## Chlamydomonas reinhardtii CHLRE_12g514500v5 (Small ribosomal subunit protein uS17 N-terminal domain-containing protein)

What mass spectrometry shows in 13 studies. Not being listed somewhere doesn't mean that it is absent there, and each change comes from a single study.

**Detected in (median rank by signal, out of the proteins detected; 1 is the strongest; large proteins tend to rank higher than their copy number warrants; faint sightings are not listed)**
* cultured cells  no. 310 of 2600 (11 studies, middle half 250 to 620)

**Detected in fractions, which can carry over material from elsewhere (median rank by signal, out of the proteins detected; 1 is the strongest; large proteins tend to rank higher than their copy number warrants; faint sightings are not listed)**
* cultured cells, thylakoids  no. 220 of 2200 (1 study)
* culture medium  no. 120 of 450 (1 study)

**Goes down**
* Chlamydomonas reinhardtii CC-4349 cells grown photoautotrophically | very low CO2 (24 h) vs high CO2, in wild type | 1.6x (n=6)